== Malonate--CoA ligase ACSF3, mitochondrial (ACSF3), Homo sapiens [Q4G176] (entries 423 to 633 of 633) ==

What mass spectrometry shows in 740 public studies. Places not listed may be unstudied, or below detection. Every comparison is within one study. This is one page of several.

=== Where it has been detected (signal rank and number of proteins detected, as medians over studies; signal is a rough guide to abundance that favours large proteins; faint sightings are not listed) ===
- glioblastoma cells — #4100 of 7200 (3 studies, 3600 to 5800)
- germinal vesicle oocytes — #3800 of 6000 (1 study)
- kidney endothelial cells — #4500 of 8500 (1 study)
- COR-L24 cells — #4500 of 8500 (1 study)
- HUVEC-CS cells — #3700 of 5900 (1 study)
- 293T cells — #4200 of 7600 (1 study)
- iPSC-derived cardiomyocytes — #3900 of 6500 (3 studies, 2100 to 4000)
- WM239A cells — #4100 of 7200 (1 study)
- embryoid bodies — #4200 of 7200 (1 study)
- bronchial epithelial cells — #3600 of 5500 (1 study)
- VL-17A cells — #3800 of 6100 (1 study)
- brain endothelial cells — #4600 of 8500 (1 study)
- HAP1 cells — #4600 of 8300 (2 studies, 4100 to 5100)
- SK-N-BE(2) cells (Homo sapiens with Human alphaherpesvirus 3) — #3700 of 5600 (1 study)
- 293T cells (Homo sapiens with Severe acute respiratory syndrome coronavirus 2) — #4300 of 7600 (1 study)
- SD-1 cells — #3800 of 5700 (1 study)
- A549 cells (Homo sapiens with Simian adenovirus Y25 with Severe acute respiratory syndrome coronavirus 2) — #4000 of 6400 (1 study)
- LPS141 cells — #4100 of 6600 (1 study)
- SKOV3-IP1 cells — #4000 of 6300 (1 study)
- SET-2 cells — #3900 of 5900 (1 study)
- bronchial epithelial cells (Homo sapiens with Severe acute respiratory syndrome-related coronavirus) — #3700 of 5400 (1 study)
- NB1 cells — #4700 of 8300 (2 studies, 4000 to 5400)
- UT-7 cells — #3900 of 5900 (1 study)
- HEL cells — #3800 of 5500 (1 study)
- GAMG cells — #4300 of 7000 (2 studies, 3900 to 4700)
- RD cells — #4500 of 7700 (2 studies, 3500 to 5500)
- OVCAR-3 cells — #4800 of 8700 (2 studies, 3400 to 6200)
- lung endothelial cells — #4800 of 8500 (1 study)
- HPAC cells — #4100 of 6100 (1 study)
- Huh7 cells — #4500 of 7400 (5 studies, 1900 to 6300)
- iPSC-derived neuronal cells — #4500 of 7600 (1 study)
- cholangiocytes — #4500 of 7500 (1 study)
- PL-21 cells — #4000 of 5700 (1 study)
- induced pluripotent stem cells — #4600 of 7800 (7 studies, 4200 to 5500)
- dermal fibroblasts — #4300 of 6400 (3 studies, 4100 to 4400)
- RCC4 cells — #4200 of 6300 (1 study)
- HMC3 cells — #4800 of 8200 (1 study)
- RC-K8 cells — #4700 of 7800 (1 study)
- OV81.2 cells — #4600 of 7200 (1 study)
- SK-MEL-147 cells — #4800 of 8000 (1 study)
- BLM cells — #4800 of 7700 (1 study)
- KBM-7 cells — #4800 of 7500 (1 study)
- Huh7 cells (Homo sapiens with MERS coronavirus) — #4600 of 6900 (1 study)
- renal proximal tubular epithelial cells — #4900 of 7500 (1 study)
- urothelial cells — #4900 of 7500 (1 study)
- renal proximal tubular epithelial cells (Homo sapiens with BK polyomavirus) — #4900 of 7500 (1 study)
- NCI-H1568 cells — #4800 of 7200 (1 study)
- RKO cells — #4800 of 7300 (1 study)
- urothelial cells (Homo sapiens with BK polyomavirus) — #4900 of 7500 (1 study)
- articular chondrocytes — #4900 of 7200 (1 study)
- IMR-90 cells — #5000 of 7500 (1 study)
- Huh7 cells (Homo sapiens with Severe acute respiratory syndrome coronavirus 2) — #5100 of 7600 (1 study)
- LM2 cells — #5100 of 7400 (1 study)
- mammary xenograft tumor (Homo sapiens with Mus musculus) — #5500 of 8300 (1 study)

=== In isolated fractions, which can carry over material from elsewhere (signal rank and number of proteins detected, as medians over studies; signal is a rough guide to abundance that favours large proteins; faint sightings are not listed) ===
- cerebral cortex, sarkosyl-insoluble fraction — #290 of 1800 (1 study)
- HCT116 cells, mitochondria — #220 of 1000 (1 study)
- brain, sarkosyl-insoluble fraction — #490 of 2500 (1 study)
- K562 cells, mitochondria — #560 of 3100 (1 study)
- K562 cells, mitochondria soluble fraction — #490 of 2200 (1 study)
- MOLM-13 cells, mitochondria — #550 of 2100 (1 study)
- AMO-1 cells, cell surface — #750 of 3400 (1 study)
- HEK293 cells, mitochondria — #1000 of 5700 (2 studies, 860 to 1200)
- cerebral cortex, synaptoneurosomes — #1000 of 5400 (1 study)
- KE-37 cells, centrosomes — #760 of 3000 (1 study)
- angular gyrus, sarkosyl-insoluble fraction — #1300 of 7500 (1 study)
- HCT116 cells, nucleus — #1100 of 4700 (1 study)
- liver, low-speed pellet — #1000 of 3600 (1 study)
- PC-3 cells, membranes — #1300 of 4600 (1 study)
- LAPC-4 cells, extracellular vesicles — #1500 of 5600 (1 study)

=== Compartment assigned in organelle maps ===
- mitochondrion — U2OS cells, NCI-H2009 cells, Flp-In 293 cells, MRC-5 cells, fibroblasts, liver, HEK293 cells, SGBS adipocytes, THP-1 cells, iNeurons, iPSC-CMs, A549 cells

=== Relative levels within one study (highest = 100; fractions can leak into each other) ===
- MCF7 cells 100, LCC2 cells 99, HCC70 cells 77, HCC1937 cells 73, down to SK-BR-3 cells 37
- MCF7 cells 100, HCC1419 cells 75, T47D cells 73, SUM149PT cells 73, down to MDA-MB-157 cells 45
- hepatocytes 100, Kupffer cells 37, liver sinusoidal endothelial cells 11, hepatic stellate cells 10
- KG-1 cells 100, MV4-11 cells 93, MOLM-13 cells 87, HEL92.1.7 cells 86, down to PL-21 cells 29
- A375 cells 100, SH-4 cells 74, G-361 cells 40, RPMI-7951 cells 37, down to SK-MEL-1 cells 30
- MN-60 cells 100, P12-ICHIKAWA cells 63, BE-13 cells 60, COG-LL-317 cells 58, down to RPMI-8402 cells 22
- TT cells 100, KYSE-270 cells 54, SU.86.86 cells 37, COR-L24 cells 27
- Jurkat cells 100, CAL-33 cells 23, HEK293T cells 15, SK-N-AS cells 14
- HCT116 cells 100, HEK293T cells 54, RPE1 cells 38, U2OS cells 36
- HepG2 cells 100, Hep3B cells 58, SNU-182 cells 49, HuH-1 cells 39, down to Huh7 cells 4
- Jurkat cells 100, MCF7 cells 74, NCI-H1975 cells 54, SK-MEL-2 cells 46, down to LPS141 cells 25
- MIA PaCa-2 cells 100, AsPC-1 cells 67, Panc 10.05 cells 65, SW1990 cells 46, down to HPAC cells 30
- Jurkat cells 100, HepG2 cells 28, LNCaP cells 20, A549 cells 19, down to U2OS cells 2
- HepG2 cells 100, Hep3B cells 58, SNU-182 cells 48, HuH-1 cells 39, down to Huh7 cells 4
- astrocytes 100, GIN28 cells 32, GIN31 cells 24, GIN8 cells 10
- fractions of neural stem cells: cytosol 100, whole 81, nucleus 30
- MOLM-16 cells 100, K562 cells 75, NOMO-1 cells 31
- fractions of HEK293T cells: REEP5-positive ER membrane vesicles 100, whole 35, microsomes 22
- fractions of MDA-MB-231 cells: motile vesicles 100, blebbisomes 40, large extracellular vesicles 19, small extracellular vesicles 6

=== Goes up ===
- 6 Gy irradiation (48 h) vs untreated, in PBRM1 knockout cells [human 1BR3-hTERT immortalized fibroblasts]: 1.6× (n=2)
- dBET6-resistant vs parental [human A1847 ovarian cancer cells]: 1.7× (n=4)
- thalidomide-degrader-resistant vs parental [human A1847 ovarian cancer cells]: 2.2× (n=4)
- paraquat (100 µM, 24 h) vs untreated [primary human brain microvascular endothelial cells]: 2.2× (n=3)
- cortical organoids (IDMA medium) vs undifferentiated iPSCs [10-week cortical organoids differentiated from human induced pluripotent stem cells vs human induced pluripotent stem cells (UCLiOO017-A-1 line)]: 2.5× (n=3)
- cortical organoids (BrainPhys medium) vs undifferentiated iPSCs [10-week cortical organoids differentiated from human induced pluripotent stem cells vs human induced pluripotent stem cells (UCLiOO017-A-1 line)]: 3.2× (n=3)
- 14 days of differentiation (PBS) vs undifferentiated [human neural stem cells differentiated in culture for 14 days vs human neural stem cells in culture]: 1.6× (n=3)
- 30 days of differentiation vs undifferentiated stem cells [human neocortex-derived neuroepithelial stem cell cultures]: 5.5× (n=3)
- 60 days of differentiation vs undifferentiated stem cells [human neocortex-derived neuroepithelial stem cell cultures]: 7.8× (n=3)
- 90 days of differentiation vs undifferentiated stem cells [human neocortex-derived neuroepithelial stem cell cultures]: 5.7× (n=3)
- 120 days of differentiation vs undifferentiated stem cells [human neocortex-derived neuroepithelial stem cell cultures]: 4× (n=2)
- rosiglitazone vs solvent control [adipocytes differentiated in culture from stromal vascular fraction cells of human subcutaneous adipose tissue]: 3.2× (n=7)
- embryoid body differentiation vs undifferentiated stem cells [embryoid bodies differentiated from human HS980 embryonic stem cells vs human HS980 embryonic stem cells]: 1.4× (n=3)
- gefitinib-resistant HCC827/GR vs parental HCC827 [human HCC827 lung adenocarcinoma cells]: 3.5× (n=3)
- AAV5 triple transfection (72 h) vs mock transfection [human FreeStyle 293-F (HEK293) suspension cells]: 2.1× (n=3)
- hypoxia (1% O2, 1 week) vs normoxia (21% O2) [human HEK293 wild-type cells]: 1.8× (n=3)
- narciclasine (24 h) vs DMSO [human HMC3 microglial cells]: 1.7× (n=3)
- Torin2 (24 h) vs DMSO [human HMC3 microglial cells]: 2.2× (n=3)
- PHD2 and GSTP1 double knockout vs control [human HT29 colorectal cancer cells]: 1.8× (n=3)
- day 7 vs day 0 of differentiation [human imBMEP-A immortalized bone marrow erythroid progenitor cells]: 1.9× (n=8)
- replicative senescent vs proliferative [NP-40-insoluble fraction of human IMR90 lung fibroblasts]: 1.6× (n=4)
- replicative senescent vs proliferative, both ATP-supplemented [NP-40-insoluble fraction of human IMR90 lung fibroblasts]: 1.5× (n=4)
- serum starvation (0.01% FBS, 1 day) vs complete medium [proliferative early-passage human IMR90 lung fibroblasts]: 1.7× (n=3)
- induced hepatocytes vs iPSCs, both control [induced hepatocytes differentiated from human iPSCs in culture vs human induced pluripotent stem cells]: 2.7× (n=5)
- Ngn2-induced neurons (18 days) vs hiPSCs [human hiPSC-derived Ngn2-induced neurons vs human hiPSCs]: 8.3× (n=2)
- day 4 vs day 0 of neuronal differentiation [H9 human embryonic stem cells differentiating into induced neurons by NGN2 induction]: 1.4× (n=2)
- day 6 vs day 0 of neuronal differentiation [H9 human embryonic stem cells differentiating into induced neurons by NGN2 induction]: 1.4× (n=2)
- day 8 vs day 0 of neuronal differentiation [H9 human embryonic stem cells differentiating into induced neurons by NGN2 induction]: 1.4× (n=2)
- day 7 of neuronal induction vs undifferentiated iPSCs [human iPSC-derived cells carrying doxycycline-inducible NGN2, cultured feeder-free]: 3.2× (n=3)
- day 14 of neuronal induction vs undifferentiated iPSCs [human iPSC-derived cells carrying doxycycline-inducible NGN2, cultured feeder-free]: 3.4× (n=3)
- day 60 vs day 5 of maturation, wild type [human iPSC-derived cardiomyocytes]: 6.6× (n=3)
- day 60 vs day 5 of maturation, cTnC D65A mutant [human iPSC-derived cardiomyocytes]: 4.2× (n=3)
- iPSC-derived endothelial cells (day 21) vs undifferentiated iPSCs [human iPSC-derived endothelial cells vs human induced pluripotent stem cells]: 3.4× (n=3)
- day 17 of differentiation vs day 0 [human induced pluripotent stem cells differentiated into keratinocytes in culture]: 2.1× (n=5)
- day 3 of neuronal differentiation vs undifferentiated iPSCs [human KOLF2.1J iPSCs differentiated into neurons in culture]: 2.1× (n=5)
- day 7 of neuronal differentiation vs undifferentiated iPSCs [human KOLF2.1J iPSCs differentiated into neurons in culture]: 3.1× (n=5)
- day 10 of neuronal differentiation vs undifferentiated iPSCs [human KOLF2.1J iPSCs differentiated into neurons in culture]: 3.1× (n=5)
- day 14 of neuronal differentiation vs undifferentiated iPSCs [human KOLF2.1J iPSCs differentiated into neurons in culture]: 2.7× (n=5); this study has 2 more such comparisons
- day 13 of differentiation vs day 0 iPSCs [human Ff-I01 iPSCs differentiated into hepatocyte-like cells in 2D culture]: 1.5× (n=3)
- day 17 of differentiation vs day 0 iPSCs [human Ff-I01 iPSCs differentiated into hepatocyte-like cells in 2D culture]: 3.8× (n=2)
- day 21 of differentiation vs day 0 iPSCs [human Ff-I01 iPSCs differentiated into hepatocyte-like cells in 2D culture]: 3.3× (n=3)
- apical-out suspension culture vs Matrigel culture, both in differentiation medium for 6 days [human jejunal enteroids derived from adult stem cells]: 1.6× (n=4)
- PMA vs untreated, in SNORD127-inactivated cells [human K562 cells with SNORD127 gene inactivated]: 2.1× (n=3)
- PMA vs untreated, in SNORD98-inactivated cells [human K562 cells with SNORD98 gene inactivated]: 1.6× (n=4)
- PMA vs untreated, in SNORD91A-inactivated cells [human K562 cells with SNORD91A gene inactivated]: 2.2× (n=4)
- imatinib vs untreated in K562 [human K562 chronic myeloid leukemia cells and their imatinib-resistant derivative ImR]: 1.3× (n=4)
- differentiation day 1 (24 h) vs proliferating myoblasts (day -1) [immortalized human KM155C25 skeletal muscle satellite cells]: 1.3× (n=3)
- differentiation day 2 (48 h) vs proliferating myoblasts (day -1) [immortalized human KM155C25 skeletal muscle satellite cells]: 1.5× (n=3)
- differentiation day 3 (72 h) vs proliferating myoblasts (day -1) [immortalized human KM155C25 skeletal muscle satellite cells]: 1.5× (n=3)
- differentiation day 4 (96 h) vs proliferating myoblasts (day -1) [immortalized human KM155C25 skeletal muscle satellite cells]: 1.7× (n=3)
- co-culture with neural progenitor cells vs spheroids alone [human MCF-7 breast cancer cells FACS-sorted from 3D spheroids]: 1.7× (n=4)
- palbociclib (7 days) vs DMSO, in serum-containing medium [human MDA-MB-231 breast cancer cells]: 1.3× (n=2)
- doxycycline-induced EWSR1-FLI1 knockdown vs untreated [human MHH-ES-1 Ewing sarcoma cells with doxycycline-inducible EWSR1-FLI1 shRNA]: 1.9× (n=3)
- ALKAL2 with lorlatinib vs ALKAL2 alone, 24 h [human NB1 neuroblastoma cells]: 1.3× (n=2)
- PRLX-93936 (500 nM, 10 h) vs DMSO [human PANC-1 pancreatic cancer cells]: 1.5× (n=3)
- RMC-7977 (168 h) vs DMSO [human PANC-1 pancreatic cancer cells]: 1.8× (n=3)
- day 59 duct-like organoids vs day 13 pancreatic progenitors [pancreatic cells differentiated in vitro from human embryonic stem cell line HUES8]: 1.7× (n=3)
- 500 nM brequinar (7 days) vs DMSO [human PaTu-8902 pancreatic cancer cells]: 1.6× (n=3)
- 5 uM brequinar (7 days) vs DMSO [human PaTu-8902 pancreatic cancer cells]: 1.3× (n=3)
- day 8 vs day 0 of neuronal induction, 2D culture [human ReNcell neural stem cells differentiated into neurons]: 1.4× (n=2)
- day 18 vs day 0 of neuronal induction, 2D culture [human ReNcell neural stem cells differentiated into neurons]: 1.4× (n=2)
- day 18 vs day 0 of neuronal induction, 3D culture [human ReNcell neural stem cells differentiated into neurons]: 1.4× (n=2)
- differentiation for 10 days vs undifferentiated, wild type [human SH-SY5Y neuroblastoma cells]: 1.8× (n=3)
- long-term endurance training vs untrained, in men [vastus lateralis skeletal muscle of adult men]: 1.3× (n=9)
- hypoxia vs normoxia, both at pH 7.4 [human SW1222 colorectal cancer cells]: 1.6× (n=3)
- SW620 vs SW480 cells [human SW620 colorectal adenocarcinoma cells vs human SW480 colorectal adenocarcinoma cells]: 1.3× (n=3)
- MVA infection (12 h) vs mock-infected (12 h) [PMA-differentiated human THP-1 macrophages]: 1.4× (n=2)
- MVA infection with cytosine arabinoside (12 h) vs mock-infected (12 h) [PMA-differentiated human THP-1 macrophages]: 1.4× (n=2)
- PMA-differentiated M0 macrophages vs undifferentiated THP-1 monocytes [PMA-differentiated human THP-1 macrophages vs human THP-1 cells]: 1.8× (n=3)
- 2% DMSO vs N2B27 medium without DMSO [human naive pluripotent stem cells differentiated in 2D culture toward trophectoderm]: 1.5×
- TA shRNA knockdown vs no knockdown, both with doxycycline for 9 days [human WaGa Merkel cell carcinoma cells]: 1.9× (n=3)
- TA shRNA knockdown vs wild type (10 days) [human WaGa Merkel cell carcinoma cells]: 2.2× (n=3)

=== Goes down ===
- CR-1-31-B (10 nM, 36 h) vs DMSO [BRAF-inhibitor-resistant human A375R melanoma cells selected with PLX4032]: 1.6× (n=4)
- RTCB knockout vs non-targeting control, both pre-treated with interferon alpha [human A549 lung adenocarcinoma cells pre-treated with interferon alpha]: quantified only in NTC control (n=4)
- EBV infection (2 days) vs uninfected [primary B cells isolated from human peripheral blood and cultured]: 1.8× (n=3)
- EBV infection (4 days) vs uninfected [primary B cells isolated from human peripheral blood and cultured]: 2.6× (n=3)
- EBV infection (7 days) vs uninfected [primary B cells isolated from human peripheral blood and cultured]: 2.4× (n=3)
- EBV infection (14 days) vs uninfected [primary B cells isolated from human peripheral blood and cultured]: 2.2× (n=3)
- EBV infection (28 days) vs uninfected [primary B cells isolated from human peripheral blood and cultured]: 2.3× (n=3)
- BT-549 triple-negative breast cancer cells vs non-tumorigenic MCF-10A cells [human BT-549 breast cancer cells vs human MCF-10A breast epithelial cells]: 15× (n=9)
- 3D culture vs 2D culture [human C3A hepatocellular carcinoma cells]: 1.9× (n=3)
- hESC-macrophage engraftment vs no macrophages, day 14 [engineered cardiac microtissues from human embryonic stem cell-derived cardiomyocytes and fibroblasts]: 1.9× (n=9)
- 5 µM FRB44 vs untreated [patient-derived GNS166 glioma stem cells cultured as adherent neural stem cell cultures]: 1.9× (n=4)
- COX6B1 knockout vs wild type [human HEK293 cells]: 1.9× (n=3)
- ATP5F1B knockout vs wild type [human HEK293 cells]: 1.7× (n=3)
- HNF4A DNA-binding domain deletion vs wild type, at day 9 [hepatic progenitor cells (day 9 of differentiation) derived from human embryonic stem cells]: 1.5× (n=4)
- HNF4A DNA-binding domain deletion vs wild type, at day 16 [immature hepatocytes (day 16 of differentiation) derived from human embryonic stem cells]: 2.3× (n=4)
- iPSC 201B7 vs parental dermal fibroblasts [human induced pluripotent stem cells 201B7 vs human dermal fibroblasts HDF1388 in culture]: 1.6× (n=3)
- chronic BRAF-inhibitor resistant vs parental, both DMSO-treated [human K029A melanoma cells]: 1.3× (n=3)
- day 34 vs day 22 of differentiation [kidney organoids differentiated from human induced pluripotent stem cells]: 1.8× (n=3)
- hepatocellular carcinoma tumor vs adjacent non-tumor tissue [liver tissue from patients with hepatocellular carcinoma]: 3.3× (n=124)
- lymphocyte-rich hepatocellular carcinoma vs adjacent normal tissue [formalin-fixed paraffin-embedded liver tissue from patients with hepatocellular carcinoma]: 2.1× (n=13)
- TGF-β1 (10 days) vs untreated [human MCF10A cells]: 1.3× (n=2)
- FGF2 (24 h) vs control [human MCF-7 breast cancer cells]: 1.9× (n=3)
- FGF4 (24 h) vs control [human MCF-7 breast cancer cells]: 1.6× (n=3)
- palbociclib (7 days) vs DMSO [serum-free culture medium of human MDA-MB-231 breast cancer cells]: 1.3× (n=3)
- TR-57 (150 nM, 48 h) vs DMSO vehicle [human MDA-MB-231 triple-negative breast cancer cells]: 3.5× (n=11)
- MDA-MB-231 triple-negative breast cancer cells vs non-tumorigenic MCF-10A cells [human MDA-MB-231 breast cancer cells vs human MCF-10A breast epithelial cells]: 18× (n=9)
- IGF1 supplementation vs none, day 7 of differentiation [primary human myotubes differentiated in culture from skeletal muscle myoblasts in serum-free medium]: 2× (n=4)
- IGF1 supplementation vs none, day 10 of differentiation [primary human myotubes differentiated in culture from skeletal muscle myoblasts in serum-free medium]: 1.8× (n=4)
- pancreatic ductal adenocarcinoma vs normal [formalin-fixed paraffin-embedded pancreas tissue from people]: 1.7× (n=9)
- JWJ-01-306 (5 days) vs DMSO [human pancreatic ductal adenocarcinoma cells]: 1.7× (n=3)
- sotorasib plus JWJ-01-306 vs sotorasib alone (5 days) [human pancreatic ductal adenocarcinoma cells]: 1.8× (n=3)
- JNJ-64619178 plus indisulam (96 h) vs DMSO [human PSN1 pancreatic cancer cells]: 1.7× (n=8)
- STAU1 knockdown vs control [human RD embryonal rhabdomyosarcoma cells]: 1.5× (n=3)
- palbociclib alone (enlarged) vs palbociclib plus Torin1 for 6 days [human RPE1 cells arrested in G1 with palbociclib]: 1.6× (n=3)
- differentiated vs undifferentiated, wild type [human SH-SY5Y neuroblastoma cells]: 1.7× (n=3)
- 500 nM decitabine vs untreated [human SKOV3-IP1 ovarian cancer cells]: 1.8× (n=3)
- chronic vs acute stimulation at day 8 [in vitro stimulated primary human T cells]: 5.2× (n=3)
- 32 °C vs 37 °C in non-silencing control cells [human U-2 OS osteosarcoma cells]: 2× (n=4)

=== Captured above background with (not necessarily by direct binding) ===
- MTS-APEX2 labelling pull-down vs negative control [streptavidin pull-downs of biotin-labelled proteins from human HEK293 cells expressing mitochondrial matrix-targeted APEX2]: 14× (n=3)

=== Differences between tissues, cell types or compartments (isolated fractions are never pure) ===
- density fraction 7 (mitochondria-enriched EVs) vs fraction 4 (endo-lysosomal-enriched EVs) [extracellular vesicles isolated by density gradient from postmortem brain tissue of individuals with Alzheimer's disease]: 4.1× higher (n=8)
- density fraction 8 vs fraction 1 [extracellular vesicles isolated by density gradient from postmortem brain tissue of individuals with Alzheimer's disease]: 16× higher (n=5)
- membrane/organelle fraction vs cytosol, resting cells [Homo sapiens CD4+ T cells]: 3.6× higher (n=3)
- foreskin fibroblasts vs HS980 embryonic stem cells [Homo sapiens]: 1.4× higher (n=3)
- immortalized HCMEC/D3 cells vs primary HBMVEC [Homo sapiens]: 2.1× lower (n=3)
- hepatic stellate cells vs hepatocytes [Homo sapiens]: 9.2× lower (n=3)
- HepG2 cells vs PH5CH hepatocytes [Homo sapiens]: 3.8× higher (n=3)
- 100,000 g pellet vs 10,000 g pellet [extracellular vesicles from conditioned medium of human Jurkat cells]: 5.5× lower (n=3)
- liver sinusoidal endothelial cells vs hepatocytes [Homo sapiens]: 9× lower (n=3)
- MoVes vs small EVs [extracellular vesicles from human MDA-MB-231 breast cancer cells]: 16× higher (n=3)
- nucleus vs cytosol [human neural stem cells]: 3.4× lower (n=4)